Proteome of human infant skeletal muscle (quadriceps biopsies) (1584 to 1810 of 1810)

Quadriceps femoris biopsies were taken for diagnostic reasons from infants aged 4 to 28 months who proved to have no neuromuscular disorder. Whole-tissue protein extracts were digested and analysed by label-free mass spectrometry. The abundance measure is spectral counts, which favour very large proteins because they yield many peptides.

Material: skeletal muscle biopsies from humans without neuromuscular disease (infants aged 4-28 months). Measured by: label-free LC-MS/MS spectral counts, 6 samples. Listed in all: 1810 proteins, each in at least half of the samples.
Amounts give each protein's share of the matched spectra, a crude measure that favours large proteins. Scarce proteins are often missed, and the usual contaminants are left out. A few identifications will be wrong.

UBE2M: 34 ppm, found in 4 of 6; HNRNPDL: 34 ppm, found in 4 of 6; MRPS28: 34 ppm, found in 4 of 6; TBC1D17: 34 ppm, found in 3 of 6; ALPK3: 34 ppm, found in 3 of 6; IDE: 34 ppm, found in 3 of 6; ZMPSTE24: 34 ppm, found in 3 of 6; NFIC: 34 ppm, found in 3 of 6; IQGAP2: 34 ppm, found in 4 of 6; HMGCL: 34 ppm, found in 4 of 6; EIF3J: 34 ppm, found in 4 of 6; HDGFL3: 34 ppm, found in 4 of 6; TMED5: 34 ppm, found in 4 of 6; MICOS10: 34 ppm, found in 4 of 6; STEAP4: 33 ppm, found in 4 of 6; PLAA: 33 ppm, found in 4 of 6.
PNPT1: 33 ppm, found in 4 of 6; HIGD2A: 33 ppm, found in 4 of 6; ATPAF1: 33 ppm, found in 4 of 6; ECHDC3: 33 ppm, found in 4 of 6; FAM98A: 33 ppm, found in 4 of 6; MACROH2A2: 33 ppm, found in 4 of 6; AP3B1: 33 ppm, found in 4 of 6; RGPD1: 33 ppm, found in 4 of 6; PERM1: 33 ppm, found in 4 of 6; MRPS27: 33 ppm, found in 4 of 6; PRPH: 33 ppm, found in 4 of 6; MRPS9: 33 ppm, found in 4 of 6; PCYT2: 33 ppm, found in 4 of 6; GBP1: 33 ppm, found in 4 of 6; UFM1: 33 ppm, found in 4 of 6; TMED2: 33 ppm, found in 4 of 6.
PSIP1: 33 ppm, found in 3 of 6; CUTC: 33 ppm, found in 3 of 6; NUP205: 33 ppm, found in 3 of 6; ACAD8: 33 ppm, found in 3 of 6; KPNA4: 33 ppm, found in 3 of 6; RRAGC: 33 ppm, found in 3 of 6; ARF6: 33 ppm, found in 3 of 6; RUVBL1: 33 ppm, found in 3 of 6; SF3B3: 33 ppm, found in 3 of 6; ARVCF: 33 ppm, found in 3 of 6; ACTR10: 33 ppm, found in 3 of 6; DCTN4: 33 ppm, found in 3 of 6; NDRG1: 33 ppm, found in 3 of 6; ATXN10: 33 ppm, found in 3 of 6; ITPA: 33 ppm, found in 3 of 6; ABCE1: 33 ppm, found in 3 of 6.
TAX1BP3: 33 ppm, found in 3 of 6; TRA2B: 33 ppm, found in 3 of 6; HNRNPA0: 33 ppm, found in 3 of 6; MYO18B: 33 ppm, found in 3 of 6; FDXR: 33 ppm, found in 3 of 6; NDUFAB1: 33 ppm, found in 3 of 6; RHOC: 33 ppm, found in 3 of 6; PDCD6: 33 ppm, found in 3 of 6; PGM2: 33 ppm, found in 3 of 6; EIF2A: 33 ppm, found in 3 of 6; PGM3: 33 ppm, found in 3 of 6; RRAGB: 33 ppm, found in 3 of 6; SEPTIN9: 33 ppm, found in 3 of 6; UCHL3: 26 ppm, found in 3 of 6; DSP: 26 ppm, found in 3 of 6; SESN1: 26 ppm, found in 3 of 6.
CDV3: 25 ppm, found in 3 of 6; STK24: 25 ppm, found in 3 of 6; SNX6: 25 ppm, found in 3 of 6; ARHGEF7: 25 ppm, found in 3 of 6; CUTA: 25 ppm, found in 3 of 6; FSD2: 25 ppm, found in 3 of 6; UCHL5: 24 ppm, found in 3 of 6; GPR89A: 24 ppm, found in 3 of 6; BTF3L4: 24 ppm, found in 3 of 6; SRP72: 24 ppm, found in 3 of 6; SNX27: 24 ppm, found in 3 of 6; HACD1: 24 ppm, found in 3 of 6; ABI3BP: 24 ppm, found in 3 of 6; ALYREF: 24 ppm, found in 3 of 6; STAT1: 24 ppm, found in 3 of 6; NAE1: 24 ppm, found in 3 of 6.
IGHV3-53: 24 ppm, found in 3 of 6; TBCE: 24 ppm, found in 3 of 6; USP15: 24 ppm, found in 3 of 6; SMAD5: 24 ppm, found in 3 of 6; ATP2C2: 24 ppm, found in 3 of 6; CARM1: 24 ppm, found in 3 of 6; MAT2A: 24 ppm, found in 3 of 6; CALD1: 24 ppm, found in 3 of 6; EPN1: 24 ppm, found in 3 of 6; DNMBP: 24 ppm, found in 3 of 6; TPPP: 24 ppm, found in 3 of 6; CCS: 23 ppm, found in 3 of 6; RIC8A: 23 ppm, found in 3 of 6; TKFC: 23 ppm, found in 3 of 6; NCKAP1: 23 ppm, found in 3 of 6; S100A9: 23 ppm, found in 3 of 6.
CALCOCO1: 23 ppm, found in 3 of 6; DNAH8: 23 ppm, found in 3 of 6; IGHG4: 23 ppm, found in 3 of 6; NUDT16: 23 ppm, found in 3 of 6; RALY: 23 ppm, found in 3 of 6; SETD7: 23 ppm, found in 3 of 6; LARP1: 23 ppm, found in 3 of 6; LZIC: 23 ppm, found in 3 of 6; PRUNE1: 23 ppm, found in 3 of 6; NBAS: 23 ppm, found in 3 of 6; PMPCA: 23 ppm, found in 3 of 6; CPOX: 23 ppm, found in 3 of 6; GNPAT: 23 ppm, found in 3 of 6; SURF1: 23 ppm, found in 3 of 6; VPS28: 23 ppm, found in 3 of 6; DCPS: 23 ppm, found in 3 of 6.
DDRGK1: 23 ppm, found in 3 of 6; NCALD: 23 ppm, found in 3 of 6; SACS: 23 ppm, found in 3 of 6; DDX17: 23 ppm, found in 3 of 6; OCIAD1: 23 ppm, found in 3 of 6; SRP14: 23 ppm, found in 3 of 6; RPL36A: 23 ppm, found in 3 of 6; SLC25A24: 23 ppm, found in 3 of 6; SUMO2: 23 ppm, found in 3 of 6; CSDE1: 23 ppm, found in 3 of 6; EIF4A3: 23 ppm, found in 3 of 6; CHMP1B: 23 ppm, found in 3 of 6; TFG: 23 ppm, found in 3 of 6; RAB5C: 23 ppm, found in 3 of 6; SH3GLB1: 23 ppm, found in 3 of 6; TGFB1I1: 23 ppm, found in 3 of 6.
CSNK2A1: 23 ppm, found in 3 of 6; PAK2: 23 ppm, found in 3 of 6; SRPRA: 23 ppm, found in 3 of 6; SF3B2: 23 ppm, found in 3 of 6; CCDC47: 23 ppm, found in 3 of 6; GHITM: 23 ppm, found in 3 of 6; SUN1: 23 ppm, found in 3 of 6; SNCA: 23 ppm, found in 3 of 6; CUL3: 23 ppm, found in 3 of 6; COQ3: 23 ppm, found in 3 of 6; HCCS: 23 ppm, found in 3 of 6; CCDC124: 23 ppm, found in 3 of 6; LPP: 23 ppm, found in 3 of 6; SEPTIN11: 23 ppm, found in 3 of 6; MTOR: 23 ppm, found in 3 of 6; MECP2: 23 ppm, found in 3 of 6.
SAFB2: 23 ppm, found in 3 of 6; USP29: 23 ppm, found in 3 of 6; C11orf68: 23 ppm, found in 3 of 6; LEMD2: 23 ppm, found in 3 of 6; GTPBP1: 23 ppm, found in 3 of 6; UBE2G1: 23 ppm, found in 3 of 6; TOP2B: 23 ppm, found in 3 of 6; C1R: 22 ppm, found in 3 of 6; PEF1: 22 ppm, found in 3 of 6; LRRC2: 22 ppm, found in 3 of 6; DTD1: 22 ppm, found in 3 of 6; UBXN4: 22 ppm, found in 3 of 6; EIF1AY: 22 ppm, found in 3 of 6; RPA3: 22 ppm, found in 3 of 6; EPHX2: 22 ppm, found in 3 of 6; LAMTOR5: 22 ppm, found in 3 of 6.
COPE: 22 ppm, found in 3 of 6; XPO7: 22 ppm, found in 3 of 6; HMOX2: 22 ppm, found in 3 of 6; RNF20: 22 ppm, found in 3 of 6; ACSF2: 22 ppm, found in 3 of 6; ACAD9: 22 ppm, found in 3 of 6; GRSF1: 22 ppm, found in 3 of 6; MTAP: 22 ppm, found in 3 of 6; TRIM28: 22 ppm, found in 3 of 6; NUDCD3: 22 ppm, found in 3 of 6; TFAM: 22 ppm, found in 3 of 6; SRI: 22 ppm, found in 3 of 6; PYURF: 22 ppm, found in 3 of 6; GALM: 22 ppm, found in 3 of 6; PPT1: 22 ppm, found in 3 of 6; PTP4A3: 22 ppm, found in 3 of 6.
MGST2: 22 ppm, found in 3 of 6; SNRPB2: 22 ppm, found in 3 of 6; CORO1C: 22 ppm, found in 3 of 6; SNX12: 22 ppm, found in 3 of 6; MRPL4: 22 ppm, found in 3 of 6; PLG: 22 ppm, found in 3 of 6; PELO: 22 ppm, found in 3 of 6; SIRT3: 22 ppm, found in 3 of 6; DHX15: 22 ppm, found in 3 of 6; EXOSC6: 22 ppm, found in 3 of 6; NUP93: 22 ppm, found in 3 of 6; MRPS5: 22 ppm, found in 3 of 6; ELAVL1: 22 ppm, found in 3 of 6; PCYT1A: 22 ppm, found in 3 of 6; QNG1: 22 ppm, found in 3 of 6; UBA6: 22 ppm, found in 3 of 6.
SRSF7: 22 ppm, found in 3 of 6; STAT5B: 22 ppm, found in 3 of 6; PHGDH: 22 ppm, found in 3 of 6; RBM39: 22 ppm, found in 3 of 6; SF1: 22 ppm, found in 3 of 6; CD109: 22 ppm, found in 3 of 6; SLC25A42: 22 ppm, found in 3 of 6; BCS1L: 22 ppm, found in 3 of 6; UBXN6: 22 ppm, found in 3 of 6; FDPS: 22 ppm, found in 3 of 6; PITHD1: 22 ppm, found in 3 of 6; HMGB2: 22 ppm, found in 3 of 6; SEC11A: 22 ppm, found in 3 of 6; EPS15L1: 22 ppm, found in 3 of 6; PC: 22 ppm, found in 3 of 6; TBC1D4: 22 ppm, found in 3 of 6.
PLXDC2: 22 ppm, found in 3 of 6; SF3B4: 22 ppm, found in 3 of 6; RPRD1B: 22 ppm, found in 3 of 6; NAA15: 22 ppm, found in 3 of 6; SPCS2: 22 ppm, found in 3 of 6; KIF13B: 22 ppm, found in 3 of 6; ABCC9: 22 ppm, found in 3 of 6; COPG2: 22 ppm, found in 3 of 6; TSNAX: 22 ppm, found in 3 of 6; MAGOH: 22 ppm, found in 3 of 6; LUC7L2: 22 ppm, found in 3 of 6; PCNA: 22 ppm, found in 3 of 6; GLRX5: 22 ppm, found in 3 of 6; TMEM167A: 22 ppm, found in 3 of 6; SMC1A: 22 ppm, found in 3 of 6; SSPN: 22 ppm, found in 3 of 6.
NTPCR: 22 ppm, found in 3 of 6; SLC29A1: 22 ppm, found in 3 of 6; PARP4: 22 ppm, found in 3 of 6.